**Ribosomal protein L15 (RPL15), Felis catus**

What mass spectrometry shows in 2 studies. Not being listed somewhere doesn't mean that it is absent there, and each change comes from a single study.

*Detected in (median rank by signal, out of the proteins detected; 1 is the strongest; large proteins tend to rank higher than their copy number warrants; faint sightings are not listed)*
connective tissue	no. 300 of 1800 (1 study)
skeletal muscle	no. 560 of 2100 (1 study)
oocytes	no. 970 of 3200 (1 study)